Dihydrolipoamide acetyltransferase component of pyruvate dehydrogenase complex (SAUSA300_1464), Staphylococcus aureus [A0A0H2XG76]

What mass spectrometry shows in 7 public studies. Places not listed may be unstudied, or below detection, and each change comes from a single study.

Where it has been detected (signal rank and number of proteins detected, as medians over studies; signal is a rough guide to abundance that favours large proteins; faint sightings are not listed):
  cultured cells: no. 540 of 1400 (7 studies, 270 to 740)

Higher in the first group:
  growth in milk vs growth on BHI, in Staphylococcus aureus JE2 (MRSA) cultures grown on agar: 1.8x (n=5)
  growth in milk vs growth on bovine serum, in Staphylococcus aureus JE2 (MRSA) cultures grown on agar: 1.9x (n=5)

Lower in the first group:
  6 h vs 3 h of growth, in secreted proteins from Staphylococcus aureus USA300 LAC cultures grown in TSB: 2.6x (n=4)
  16 h vs 3 h of growth, in secreted proteins from Staphylococcus aureus USA300 LAC cultures grown in TSB: 3.4x (n=4)